## Proteome of formatotrophic Escherichia coli K4M* carrying a metal-dependent formate dehydrogenase versus its parental K4e strain

K4e is an engineered Escherichia coli that can live on formate as its only carbon and energy source. It assimilates formate through the reductive glycine pathway and gets energy from an NAD-dependent formate dehydrogenase from Pseudomonas (psFDH). In K4M*, that enzyme is replaced by the multi-subunit, molybdenum-dependent formate dehydrogenase of Cupriavidus necator (cnFDH, fdsGBACD), expressed from a low-copy IPTG-inducible plasmid. The plasmid carries a lac operator mutation that raises cnFDH expression.

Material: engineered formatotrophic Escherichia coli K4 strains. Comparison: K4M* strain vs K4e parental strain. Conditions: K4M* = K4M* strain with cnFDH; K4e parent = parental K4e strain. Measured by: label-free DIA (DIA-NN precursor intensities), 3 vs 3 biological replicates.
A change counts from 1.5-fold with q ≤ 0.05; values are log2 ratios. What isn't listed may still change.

Of 1382 proteins tested, 144 were higher and 156 lower in “K4M*” than in “K4e parent”.

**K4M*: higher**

| gene | protein | log2 fold change | consistent replicates | q |
| --- | --- | --- | --- | --- |
| lacI | Lactose operon repressor | +8.5 | 3/3 | 5e-05 |
| fdsA | Formate dehydrogenase | +5.3 | 3/3 | 1e-05 |
| msrB | Peptide methionine sulfoxide reductase MsrB | +4.4 | 3/3 | 0.007 |
| aphA | Class B acid phosphatase | +3.6 | 3/3 | 0.01 |
| betB | NAD/NADP-dependent betaine aldehyde dehydrogenase | +3.4 | 2/2 | 0.007 |
| tdk | Thymidine kinase | +3.3 | 3/3 | 0.02 |
| rluC | Ribosomal large subunit pseudouridine synthase C | +2.9 | 3/3 | 0.01 |
| pmrD | Signal transduction protein PmrD | +2.8 | 2/2 | 0.03 |
| gloB | Hydroxyacylglutathione hydrolase | +2.7 | 3/3 | 0.006 |
| fadB | Fatty acid oxidation complex subunit alpha | +2.7 | 3/3 | 0.0001 |
| ydeN | Uncharacterized sulfatase YdeN | +2.7 | 3/3 | 0.007 |
| malE | Maltose-binding periplasmic protein | +2.7 | 3/3 | 0.0004 |
| mglA | Galactose/methyl galactoside import ATP-binding protein MglA | +2.5 | 3/3 | 0.001 |
| lamB | Maltoporin | +2.4 | 3/3 | 0.01 |
| btuB | Vitamin B12 transporter BtuB | +2.4 | 3/3 | 0.006 |
| yceI | Protein YceI | +2.2 | 3/3 | 0.001 |
| livF | High-affinity branched-chain amino acid transport ATP-binding protein LivF | +2.2 | 3/3 | 0.02 |
| murQ | N-acetylmuramic acid 6-phosphate etherase | +2.2 | 2/2 | 0.03 |
| fadL | Long-chain fatty acid transport protein | +2.2 | 3/3 | 0.002 |
| ydcI | Uncharacterized HTH-type transcriptional regulator YdcI | +2.1 | 3/3 | 0.002 |
| cycA | D-serine/D-alanine/glycine transporter | +2.1 | 3/3 | 0.003 |
| ftnA | Ferritin-1 | +2.0 | 3/3 | 0.02 |
| mppA | Periplasmic murein peptide-binding protein | +2.0 | 3/3 | 0.0003 |
| yecS | Inner membrane amino-acid ABC transporter permease protein YecS | +2.0 | 3/3 | 0.03 |
| ugpB | sn-glycerol-3-phosphate-binding periplasmic protein UgpB | +2.0 | 3/3 | 0.0002 |
| ompF | Outer membrane protein F | +1.9 | 3/3 | 0.0005 |
| nagZ | Beta-hexosaminidase | +1.8 | 3/3 | 0.02 |
| acrB | Multidrug efflux pump subunit AcrB | +1.8 | 3/3 | 0.007 |
| fadA | 3-ketoacyl-CoA thiolase | +1.8 | 3/3 | 0.004 |
| modA | Molybdate-binding periplasmic protein | +1.8 | 3/3 | 0.02 |
| hemG | Protoporphyrinogen IX dehydrogenase [menaquinone] | +1.7 | 3/3 | 0.03 |
| creA | Protein CreA | +1.7 | 3/3 | 0.009 |
| tnaA | Tryptophanase | +1.7 | 3/3 | 0.0003 |
| wzzB | Chain length determinant protein | +1.7 | 3/3 | 0.003 |
| acs | Acetyl-coenzyme A synthetase | +1.6 | 3/3 | 5e-05 |
| yceD | Uncharacterized protein YceD | +1.6 | 3/3 | 0.04 |
| anmK | Anhydro-N-acetylmuramic acid kinase | +1.6 | 3/3 | 0.02 |
| acrA | Multidrug efflux pump subunit AcrA | +1.5 | 3/3 | 0.001 |
| purU | Formyltetrahydrofolate deformylase | +1.5 | 3/3 | 0.007 |
| mglB | D-galactose-binding periplasmic protein | +1.5 | 3/3 | 0.0003 |
| fadJ | Fatty acid oxidation complex subunit alpha | +1.5 | 3/3 | 0.003 |
| ydcS | Putative ABC transporter periplasmic-binding protein YdcS | +1.5 | 3/3 | 0.002 |
| treA | Periplasmic trehalase | +1.4 | 3/3 | 0.004 |
| livK | Leucine-specific-binding protein | +1.4 | 3/3 | 0.0005 |
| fadD | Long-chain-fatty-acid--CoA ligase | +1.4 | 3/3 | 0.03 |
| ynfB | UPF0482 protein YnfB | +1.4 | 3/3 | 0.04 |
| livJ | Leu/Ile/Val-binding protein | +1.4 | 3/3 | 0.0003 |
| ftsA | Cell division protein FtsA | +1.4 | 3/3 | 0.02 |
| cysB | HTH-type transcriptional regulator CysB | +1.3 | 3/3 | 0.009 |
| ypeA | Acetyltransferase YpeA | +1.3 | 3/3 | 0.05 |
| cirA | Colicin I receptor | +1.2 | 3/3 | 0.04 |
| ghrA | Glyoxylate/hydroxypyruvate reductase A | +1.2 | 3/3 | 0.002 |
| ytfJ | Uncharacterized protein YtfJ | +1.2 | 3/3 | 0.03 |
| bglX | Periplasmic beta-glucosidase | +1.2 | 3/3 | 0.01 |
| fucI | L-fucose isomerase | +1.2 | 3/3 | 0.03 |
| gmhB | D-glycero-beta-D-manno-heptose-1,7-bisphosphate 7-phosphatase | +1.2 | 3/3 | 0.05 |
| lexA | LexA repressor | +1.2 | 3/3 | 0.05 |
| yffS | Uncharacterized protein YffS | +1.2 | 3/3 | 0.04 |
| argT | Lysine-arginine-ornithine-binding periplasmic protein | +1.1 | 3/3 | 0.004 |
| uxuB | D-mannonate oxidoreductase | +1.1 | 3/3 | 0.03 |
| dld | D-lactate dehydrogenase | +1.1 | 3/3 | 0.005 |
| ucpA | Oxidoreductase UcpA | +1.1 | 3/3 | 0.007 |
| kgtP | Alpha-ketoglutarate permease | +1.1 | 3/3 | 0.02 |
| hdhA | 7-alpha-hydroxysteroid dehydrogenase | +1.1 | 3/3 | 0.003 |
| pyrI | Aspartate carbamoyltransferase regulatory chain | +1.1 | 3/3 | 0.002 |
| diaA | DnaA initiator-associating protein DiaA | +1.1 | 3/3 | 0.03 |
| yfhM | Uncharacterized lipoprotein YfhM | +1.0 | 3/3 | 0.008 |
| allR | HTH-type transcriptional repressor AllR | +1.0 | 3/3 | 0.05 |
| metQ | D-methionine-binding lipoprotein MetQ | +1.0 | 3/3 | 0.0002 |
| hisF | Imidazole glycerol phosphate synthase subunit HisF | +1.0 | 3/3 | 0.04 |
| actP | Cation/acetate symporter ActP | +1.0 | 3/3 | 0.03 |
| hisJ | Histidine-binding periplasmic protein | +1.0 | 3/3 | 0.002 |
| rmlA1 | Glucose-1-phosphate thymidylyltransferase 1 | +1.0 | 3/3 | 0.002 |
| pyrF | Orotidine 5'-phosphate decarboxylase | +1.0 | 3/3 | 0.04 |
| glnQ | Glutamine transport ATP-binding protein GlnQ | +1.0 | 3/3 | 0.01 |
| gltI | Glutamate/aspartate periplasmic-binding protein | +1.0 | 3/3 | 0.002 |
| kdsA | 2-dehydro-3-deoxyphosphooctonate aldolase | +1.0 | 3/3 | 0.006 |
| glnH | Glutamine-binding periplasmic protein | +1.0 | 3/3 | 0.03 |
| mscL | Large-conductance mechanosensitive channel | +1.0 | 3/3 | 0.03 |
| dppD | Dipeptide transport ATP-binding protein DppD | +1.0 | 3/3 | 0.01 |
| elbB | Enhancing lycopene biosynthesis protein 2 | +1.0 | 3/3 | 0.04 |
| pyrB | Aspartate carbamoyltransferase catalytic chain | +1.0 | 3/3 | 0.0004 |
| ndk | Nucleoside diphosphate kinase | +0.9 | 3/3 | 0.0009 |
| cyoA | Cytochrome bo(3) ubiquinol oxidase subunit 2 | +0.9 | 3/3 | 0.02 |
| glgB | 1,4-alpha-glucan branching enzyme GlgB | +0.9 | 3/3 | 0.03 |
| potF | Putrescine-binding periplasmic protein | +0.9 | 3/3 | 0.01 |
| uidA | Beta-glucuronidase | +0.9 | 3/3 | 0.05 |
| dxs | 1-deoxy-D-xylulose-5-phosphate synthase | +0.9 | 3/3 | 0.01 |
| qmcA | Protein QmcA | +0.9 | 3/3 | 0.03 |
| yjbJ | UPF0337 protein YjbJ | +0.9 | 3/3 | 0.03 |
| glpK | Glycerol kinase | +0.9 | 3/3 | 0.03 |
| yedD | Uncharacterized lipoprotein YedD | +0.9 | 3/3 | 0.01 |
| potD | Spermidine/putrescine-binding periplasmic protein | +0.9 | 3/3 | 0.007 |
| aldA | Lactaldehyde dehydrogenase | +0.9 | 3/3 | 0.001 |
| rpe | Ribulose-phosphate 3-epimerase | +0.9 | 3/3 | 0.05 |
| manX | PTS system mannose-specific EIIAB component | +0.8 | 3/3 | 0.03 |
| glmS | Glutamine--fructose-6-phosphate aminotransferase [isomerizing] | +0.8 | 3/3 | 0.002 |
| metC | Cystathionine beta-lyase MetC | +0.8 | 3/3 | 0.008 |
| ytfQ | ABC transporter periplasmic-binding protein YtfQ | +0.8 | 3/3 | 0.02 |
| prc | Tail-specific protease | +0.8 | 3/3 | 0.03 |
| mtlA | PTS system mannitol-specific EIICBA component | +0.8 | 3/3 | 0.01 |
| uspF | Universal stress protein F | +0.7 | 3/3 | 0.02 |
| artJ | ABC transporter arginine-binding protein 1 | +0.7 | 3/3 | 0.02 |
| yahO | Uncharacterized protein YahO | +0.7 | 3/3 | 0.04 |
| oppA | Periplasmic oligopeptide-binding protein | +0.7 | 3/3 | 0.001 |
| dadX | Alanine racemase, catabolic | +0.7 | 3/3 | 0.02 |
| dppF | Dipeptide transport ATP-binding protein DppF | +0.7 | 3/3 | 0.01 |
| phoP | Transcriptional regulatory protein PhoP | +0.7 | 3/3 | 0.04 |
| aspA | Aspartate ammonia-lyase | +0.7 | 3/3 | 0.008 |
| yniC | 2-deoxyglucose-6-phosphate phosphatase | +0.7 | 3/3 | 0.04 |
| sthA | Soluble pyridine nucleotide transhydrogenase | +0.7 | 3/3 | 0.008 |
| fumA | Fumarate hydratase class I, aerobic | +0.7 | 3/3 | 0.03 |
| araF | L-arabinose-binding periplasmic protein | +0.7 | 3/3 | 0.05 |
| agp | Glucose-1-phosphatase | +0.7 | 3/3 | 0.003 |
| dcyD | D-cysteine desulfhydrase | +0.7 | 3/3 | 0.02 |
| cyoB | Cytochrome bo(3) ubiquinol oxidase subunit 1 | +0.6 | 3/3 | 0.02 |
| hisC | Histidinol-phosphate aminotransferase | +0.6 | 3/3 | 0.007 |
| degQ | Periplasmic pH-dependent serine endoprotease DegQ | +0.6 | 3/3 | 0.02 |
| gatC | Galactitol permease IIC component | +0.6 | 3/3 | 0.03 |
| dppA | Periplasmic dipeptide transport protein | +0.6 | 3/3 | 0.003 |
| cdd | Cytidine deaminase | +0.6 | 3/3 | 0.04 |
| atpA | ATP synthase subunit alpha | +0.6 | 3/3 | 0.003 |
| ynhG | Probable L,D-transpeptidase YnhG | +0.6 | 3/3 | 0.007 |
| prr | Gamma-aminobutyraldehyde dehydrogenase | +0.6 | 3/3 | 0.02 |
| maeB | NADP-dependent malic enzyme | +0.6 | 3/3 | 0.007 |
| cra | Catabolite repressor/activator | +0.6 | 3/3 | 0.02 |

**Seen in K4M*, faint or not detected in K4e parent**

| gene | name | replicates detected |
| --- | --- | --- |
| fdsB | NAD-dependent formate dehydrogenase beta subunit | 3/3 |
| fdhD | Sulfur carrier protein FdhD | 3/3 |
| malM | Maltose operon periplasmic protein | 3/3 |
| dtd | D-tyrosyl-tRNA(Tyr) deacylase | 3/3 |
| fadE | Acyl-coenzyme A dehydrogenase | 3/3 |
| surE | 5'/3'-nucleotidase SurE | 3/3 |
| qorB | Quinone oxidoreductase 2 | 3/3 |
| garR | 2-hydroxy-3-oxopropionate reductase | 3/3 |
| hycE | Formate hydrogenlyase subunit 5 | 3/3 |
| ycjY | Uncharacterized protein YcjY | 3/3 |
| metR | HTH-type transcriptional regulator MetR | 3/3 |
| yecC | Uncharacterized amino-acid ABC transporter ATP-binding protein YecC | 3/3 |
| pldA | Phospholipase A1 | 3/3 |
| rffA | dTDP-4-amino-4,6-dideoxygalactose transaminase | 3/3 |
| yfdH | Bactoprenol glucosyl transferase homolog from prophage CPS-53 | 3/3 |
| yceM | Putative oxidoreductase YceM | 3/3 |
| fiu | Catecholate siderophore receptor Fiu | 3/3 |
| yagE | Probable 2-keto-3-deoxy-galactonate aldolase YagE | 3/3 |

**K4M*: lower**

| gene | description | log2 fold change | consistent replicates | q |
| --- | --- | --- | --- | --- |
| ulaF | L-ribulose-5-phosphate 4-epimerase UlaF | -5.2 | 2/2 | 1e-05 |
| gadE | Transcriptional regulator GadE | -5.1 | 3/3 | 0.002 |
| ulaD | 3-keto-L-gulonate-6-phosphate decarboxylase UlaD | -5.0 | 3/3 | 0.0001 |
| gadA | Glutamate decarboxylase alpha | -2.8 | 3/3 | 5e-05 |
| folM | Dihydrofolate reductase FolM | -2.8 | 3/3 | 0.004 |
| rmf | Ribosome modulation factor | -2.6 | 3/3 | 0.0003 |
| pqiB | Paraquat-inducible protein B | -2.6 | 3/3 | 0.04 |
| gadB | Glutamate decarboxylase beta | -2.5 | 3/3 | 5e-05 |
| hdeA | Acid stress chaperone HdeA | -2.5 | 3/3 | 0.03 |
| tsaB | tRNA threonylcarbamoyladenosine biosynthesis protein TsaB | -2.4 | 3/3 | 0.03 |
| hipA | Serine/threonine-protein kinase HipA | -2.3 | 2/2 | 0.04 |
| sufB | FeS cluster assembly protein SufB | -2.2 | 3/3 | 0.01 |
| mdtF | Multidrug resistance protein MdtF | -2.0 | 3/3 | 0.003 |
| slp | Outer membrane protein slp | -2.0 | 3/3 | 4e-05 |
| rlmN | Dual-specificity RNA methyltransferase RlmN | -2.0 | 3/3 | 0.03 |
| cysH | Phosphoadenosine phosphosulfate reductase | -1.9 | 3/3 | 0.02 |
| rsmJ | Ribosomal RNA small subunit methyltransferase J | -1.9 | 2/2 | 0.02 |
| tyrA | T-protein | -1.9 | 3/3 | 0.004 |
| glsA1 | Glutaminase 1 | -1.9 | 3/3 | 0.003 |
| cca | Multifunctional CCA protein | -1.9 | 3/3 | 0.02 |
| clpB | Chaperone protein ClpB | -1.9 | 3/3 | 2e-05 |
| mdtE | Multidrug resistance protein MdtE | -1.8 | 3/3 | 0.0009 |
| yebV | Uncharacterized protein YebV | -1.8 | 3/3 | 0.004 |
| pncB | Nicotinate phosphoribosyltransferase | -1.7 | 3/3 | 0.005 |
| ahpF | Alkyl hydroperoxide reductase subunit F | -1.7 | 3/3 | 8e-05 |
| ghrB | Glyoxylate/hydroxypyruvate reductase B | -1.7 | 3/3 | 0.002 |
| gadC | Probable glutamate/gamma-aminobutyrate antiporter | -1.7 | 3/3 | 0.002 |
| rstA | Transcriptional regulatory protein RstA | -1.6 | 3/3 | 0.009 |
| sra | Stationary-phase-induced ribosome-associated protein | -1.6 | 3/3 | 0.006 |
| gor | Glutathione reductase | -1.6 | 3/3 | 0.0003 |
| glyQ | Glycine--tRNA ligase alpha subunit | -1.5 | 3/3 | 0.0003 |
| metK | S-adenosylmethionine synthase | -1.5 | 3/3 | 0.0003 |
| glyS | Glycine--tRNA ligase beta subunit | -1.5 | 3/3 | 0.0002 |
| pflB | Formate acetyltransferase 1 | -1.4 | 3/3 | 0.0006 |
| avtA | Valine--pyruvate aminotransferase | -1.4 | 3/3 | 0.0003 |
| aldB | Aldehyde dehydrogenase B | -1.4 | 3/3 | 0.0003 |
| copA | Copper-exporting P-type ATPase A | -1.4 | 3/3 | 0.03 |
| pitA | Low-affinity inorganic phosphate transporter 1 | -1.4 | 3/3 | 0.02 |
| hdeB | Acid stress chaperone HdeB | -1.3 | 3/3 | 0.003 |
| prlC | Oligopeptidase A | -1.3 | 3/3 | 0.0003 |
| treF | Cytoplasmic trehalase | -1.3 | 3/3 | 0.04 |
| purK | N5-carboxyaminoimidazole ribonucleotide synthase | -1.3 | 3/3 | 0.01 |
| yhiH | Uncharacterized ABC transporter ATP-binding protein YhiH | -1.3 | 3/3 | 0.008 |
| mdaB | Modulator of drug activity B | -1.3 | 3/3 | 0.002 |
| dnaK | Chaperone protein DnaK | -1.3 | 3/3 | 0.0003 |
| cbpA | Curved DNA-binding protein | -1.3 | 3/3 | 0.0008 |
| selA | L-seryl-tRNA(Sec) selenium transferase | -1.2 | 3/3 | 0.01 |
| kdgK | 2-dehydro-3-deoxygluconokinase | -1.2 | 3/3 | 0.003 |
| htpG | Chaperone protein HtpG | -1.2 | 3/3 | 0.0007 |
| rpmB | 50S ribosomal protein L28 | -1.2 | 3/3 | 0.0003 |
| rpmF | 50S ribosomal protein L32 | -1.2 | 3/3 | 0.003 |
| yjjV | Uncharacterized deoxyribonuclease YjjV | -1.2 | 3/3 | 0.01 |
| yhjK | Protein YhjK | -1.1 | 3/3 | 0.03 |
| lipA | Lipoyl synthase | -1.1 | 3/3 | 0.03 |
| yiaF | Uncharacterized protein YiaF | -1.1 | 3/3 | 0.003 |
| uspA | Universal stress protein A | -1.1 | 3/3 | 0.003 |
| rpmG | 50S ribosomal protein L33 | -1.1 | 3/3 | 0.03 |
| groL | 60 kDa chaperonin | -1.1 | 3/3 | 0.0003 |
| hslU | ATP-dependent protease ATPase subunit HslU | -1.1 | 3/3 | 0.0003 |
| cspE | Cold shock-like protein CspE | -1.1 | 3/3 | 0.009 |
| thiI | tRNA sulfurtransferase | -1.1 | 3/3 | 0.03 |
| dcrB | Protein DcrB | -1.1 | 3/3 | 0.004 |
| rlmJ | Ribosomal RNA large subunit methyltransferase J | -1.1 | 3/3 | 0.01 |
| ispG | 4-hydroxy-3-methylbut-2-en-1-yl diphosphate synthase | -1.1 | 3/3 | 0.002 |
| bisC | Biotin sulfoxide reductase | -1.0 | 3/3 | 0.03 |
| purA | Adenylosuccinate synthetase | -1.0 | 3/3 | 0.003 |
| aidB | Putative acyl-CoA dehydrogenase AidB | -1.0 | 3/3 | 0.02 |
| yahK | Aldehyde reductase YahK | -1.0 | 3/3 | 0.002 |
| rplO | 50S ribosomal protein L15 | -1.0 | 3/3 | 0.0003 |
| rplN | 50S ribosomal protein L14 | -1.0 | 3/3 | 0.0003 |
| yibF | Uncharacterized GST-like protein YibF | -1.0 | 3/3 | 0.02 |
| tktB | Transketolase 2 | -1.0 | 3/3 | 0.002 |
| ycaC | Uncharacterized protein YcaC | -1.0 | 3/3 | 0.007 |
| rpmD | 50S ribosomal protein L30 | -1.0 | 3/3 | 0.002 |
| groS | 10 kDa chaperonin | -1.0 | 3/3 | 0.002 |
| rplX | 50S ribosomal protein L24 | -1.0 | 3/3 | 0.0004 |
| rpmA | 50S ribosomal protein L27 | -1.0 | 3/3 | 0.007 |
| yhjJ | Protein YhjJ | -1.0 | 3/3 | 0.001 |
| entB | Isochorismatase | -0.9 | 3/3 | 0.01 |
| potA | Spermidine/putrescine import ATP-binding protein PotA | -0.9 | 3/3 | 0.05 |
| yihD | Protein YihD | -0.9 | 3/3 | 0.03 |
| rplB | 50S ribosomal protein L2 | -0.9 | 3/3 | 0.002 |
| yhjG | Uncharacterized protein YhjG | -0.9 | 3/3 | 0.003 |
| katG | Catalase-peroxidase | -0.9 | 3/3 | 0.003 |
| ybeD | UPF0250 protein YbeD | -0.9 | 3/3 | 0.05 |
| sdaA | L-serine dehydratase 1 | -0.9 | 3/3 | 0.0003 |
| adhE | Aldehyde-alcohol dehydrogenase | -0.9 | 3/3 | 0.002 |
| rpmE | 50S ribosomal protein L31 | -0.9 | 3/3 | 0.02 |
| trpGD | Bifunctional protein TrpGD | -0.9 | 3/3 | 0.007 |
| pgi | Glucose-6-phosphate isomerase | -0.9 | 3/3 | 0.003 |
| guaB | Inosine-5'-monophosphate dehydrogenase | -0.9 | 3/3 | 0.008 |
| yqhD | Alcohol dehydrogenase YqhD | -0.9 | 3/3 | 0.02 |
| rplS | 50S ribosomal protein L19 | -0.9 | 3/3 | 0.002 |
| entF | Enterobactin synthase component F | -0.9 | 3/3 | 0.05 |
| typA | GTP-binding protein TypA/BipA | -0.9 | 3/3 | 0.0007 |
| selB | Selenocysteine-specific elongation factor | -0.8 | 3/3 | 0.03 |
| rplE | 50S ribosomal protein L5 | -0.8 | 3/3 | 0.0009 |
| rplM | 50S ribosomal protein L13 | -0.8 | 3/3 | 0.002 |
| grxB | Glutaredoxin-2 | -0.8 | 3/3 | 0.002 |
| cysI | Sulfite reductase | -0.8 | 3/3 | 0.004 |
| yfcZ | UPF0381 protein YfcZ | -0.8 | 3/3 | 0.04 |
| rpsM | 30S ribosomal protein S13 | -0.8 | 3/3 | 0.002 |
| hslV | ATP-dependent protease subunit HslV | -0.8 | 3/3 | 0.04 |
| mfd | Transcription-repair-coupling factor | -0.8 | 3/3 | 0.002 |
| rplD | 50S ribosomal protein L4 | -0.8 | 3/3 | 0.001 |
| rpiA | Ribose-5-phosphate isomerase A | -0.8 | 3/3 | 0.01 |
| dkgB | 2,5-diketo-D-gluconic acid reductase B | -0.8 | 3/3 | 0.01 |
| rpsL | 30S ribosomal protein S12 | -0.7 | 3/3 | 0.002 |
| ydiJ | Uncharacterized protein YdiJ | -0.7 | 3/3 | 0.01 |
| qorA | Quinone oxidoreductase 1 | -0.7 | 3/3 | 0.001 |
| cysJ | Sulfite reductase | -0.7 | 3/3 | 0.002 |
| coaBC | Coenzyme A biosynthesis bifunctional protein CoaBC | -0.7 | 3/3 | 0.04 |
| argI | Ornithine carbamoyltransferase chain I | -0.7 | 3/3 | 0.008 |
| pykF | Pyruvate kinase I | -0.7 | 3/3 | 0.001 |
| rplP | 50S ribosomal protein L16 | -0.7 | 3/3 | 0.007 |
| rplA | 50S ribosomal protein L1 | -0.7 | 3/3 | 0.002 |
| rpsK | 30S ribosomal protein S11 | -0.7 | 3/3 | 0.002 |
| prs | Ribose-phosphate pyrophosphokinase | -0.7 | 3/3 | 0.01 |
| rplT | 50S ribosomal protein L20 | -0.6 | 3/3 | 0.01 |
| rpsT | 30S ribosomal protein S20 | -0.6 | 3/3 | 0.006 |
| grpE | Protein GrpE | -0.6 | 3/3 | 0.03 |
| mscS | Small-conductance mechanosensitive channel | -0.6 | 3/3 | 0.02 |
| hslO | 33 kDa chaperonin | -0.6 | 3/3 | 0.01 |
| rpsD | 30S ribosomal protein S4 | -0.6 | 3/3 | 0.002 |
| rpsG | 30S ribosomal protein S7 | -0.6 | 3/3 | 0.003 |
| rpsI | 30S ribosomal protein S9 | -0.6 | 3/3 | 0.002 |
| rpsU | 30S ribosomal protein S21 | -0.6 | 3/3 | 0.003 |
| yhiI | Uncharacterized protein YhiI | -0.6 | 3/3 | 0.005 |
| gpmA | 2,3-bisphosphoglycerate-dependent phosphoglycerate mutase | -0.6 | 3/3 | 0.003 |
| trpC | Tryptophan biosynthesis protein TrpCF | -0.6 | 3/3 | 0.03 |
| talA | Transaldolase A | -0.6 | 3/3 | 0.003 |
| rpsE | 30S ribosomal protein S5 | -0.6 | 3/3 | 0.003 |
| grcA | Autonomous glycyl radical cofactor | -0.6 | 3/3 | 0.04 |
| rpsN | 30S ribosomal protein S14 | -0.6 | 3/3 | 0.01 |
| rplQ | 50S ribosomal protein L17 | -0.6 | 3/3 | 0.007 |
| rpsS | 30S ribosomal protein S19 | -0.6 | 3/3 | 0.007 |
| rplF | 50S ribosomal protein L6 | -0.6 | 3/3 | 0.005 |

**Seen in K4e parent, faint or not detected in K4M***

| gene or accession | protein name | replicates detected |
| --- | --- | --- |
| LAGYAGDVWFPQPAPK | Formate dehydrogenase | 3/3 |
| LALTAGIGSDHVDLQSAIDR | Formate dehydrogenase | 3/3 |
| ELNLTWHATR | Formate dehydrogenase | 3/3 |
| EILECFFEGR | Formate dehydrogenase | 3/3 |
| LAPFDVHLHYTDR | Formate dehydrogenase | 3/3 |
| VLCVLYDDPVDGYPK | Formate dehydrogenase | 3/3 |
| PIRDEYLIVQGGALAGTGAHSYSK | Formate dehydrogenase | 3/3 |
| ELVDADVVISQPFWPAYLTPER | Formate dehydrogenase | 3/3 |
| IDHYPGGQTLPTPK | Formate dehydrogenase | 3/3 |
| YLESNGHTLVVTSDKDGPDSVFER | Formate dehydrogenase | 3/3 |
| GGWNIADCVSHAYDLEAMHVGTVAAGR | Formate dehydrogenase | 3/3 |
| NYLPSHEWAR | Formate dehydrogenase | 3/3 |
| AIDFTPGQLLGSVSGELGLR | Formate dehydrogenase | 3/3 |
| RLAPFDVHLHYTDR | Formate dehydrogenase | 3/3 |
| cfa | Cyclopropane-fatty-acyl-phospholipid synthase | 3/3 |
| yiaG | Uncharacterized HTH-type transcriptional regulator YiaG | 3/3 |
| patA | Putrescine aminotransferase | 3/3 |
| nikR | Nickel-responsive regulator | 3/3 |
| yaaA | UPF0246 protein YaaA | 3/3 |

Peptides of the Pseudomonas formate dehydrogenase were detected only in K4e, while the C. necator subunits FdsA and FdsB and the cofactor-loading protein FdhD are higher in K4M*, confirming the enzyme swap; the large rise in LacI reflects the plasmid-borne repressor. Acid-resistance proteins (GadA, GadB, GadC, GadE, HdeA) and the ribosome modulation factor Rmf are lower in K4M*, whereas maltose-system (LamB, MalE, MalM) and fatty acid degradation proteins (FadA, FadB, FadE, FadL) are higher. The two strains differ in their plasmid as well as in the enzyme, so not every change need follow from formate oxidation itself.